**PP_1958 Uncharacterized protein in Pseudomonas putida**

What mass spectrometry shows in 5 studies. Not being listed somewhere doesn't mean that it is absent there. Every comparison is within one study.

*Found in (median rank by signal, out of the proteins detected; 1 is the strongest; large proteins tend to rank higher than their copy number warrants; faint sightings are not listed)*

cultured cells; rank 1300 of 2600 (5 studies, 1200 to 1800)

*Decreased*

Pseudomonas putida KT2440 engineered strain 2595; 24 h vs 8 h in tubes: 1.6× (n=3)
Pseudomonas putida KT2440 engineered strain 2595; 48 h vs 8 h in tubes: quantified only in tube 8 h (n=3)